## SCO6011 Xylose transport system permease protein XylH, Streptomyces coelicolor

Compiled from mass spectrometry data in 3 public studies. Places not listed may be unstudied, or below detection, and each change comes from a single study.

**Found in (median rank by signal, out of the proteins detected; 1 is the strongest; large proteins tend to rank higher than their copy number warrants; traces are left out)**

cultured cells | #820 of 1800 (2 studies, 750 to 890)

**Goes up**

strain 2H1A vs wild type — Streptomyces coelicolor colonies grown on SFM agar — 2× (n=3)
strain 2H1I vs wild type — Streptomyces coelicolor colonies grown on SFM agar — 2.8× (n=3)
strain 8H1B vs wild type — Streptomyces coelicolor colonies grown on SFM agar — 2× (n=3)
strain 9H1A vs wild type — Streptomyces coelicolor colonies grown on SFM agar — 3.4× (n=3)
strain 9H1B vs wild type — Streptomyces coelicolor colonies grown on SFM agar — 2× (n=3)